# SERPINH1 – Serpin H1, Gallus gallus

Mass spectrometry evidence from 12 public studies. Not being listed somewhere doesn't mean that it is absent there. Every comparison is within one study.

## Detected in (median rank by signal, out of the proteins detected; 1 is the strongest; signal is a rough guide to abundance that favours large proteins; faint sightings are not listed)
embryonic fibroblasts — rank 13 of 2300 (1 study)
DF-1 cells — rank 45 of 2800 (1 study)
DF-1 cells (Gallus gallus with Infectious bursal disease virus) — rank 48 of 2900 (1 study)
bursa of Fabricius (Gallus gallus with Reticuloendotheliosis virus) — rank 160 of 5600 (1 study)
skeletal muscle — rank 120 of 1000 (1 study)
brain — rank 660 of 6300 (1 study)
liver — rank 790 of 3300 (2 studies, 740 to 840)
upper beak epithelium — rank 620 of 1500 (1 study)
breast muscle — rank 480 of 840 (2 studies, 250 to 700)
midbrain — rank 1300 of 5800 (1 study)

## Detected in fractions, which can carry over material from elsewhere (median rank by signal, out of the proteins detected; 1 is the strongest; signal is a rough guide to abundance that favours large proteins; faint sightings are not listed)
pectoralis major muscle, sarcoplasmic reticulum — rank 170 of 1700 (1 study)

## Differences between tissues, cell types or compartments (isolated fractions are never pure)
migrasomes (collagen) vs cell body — Gallus gallus embryo cells — 3-fold higher (n=3)
migrasomes (trypsin) vs cell body — Gallus gallus embryo cells — 3.4-fold higher (n=2)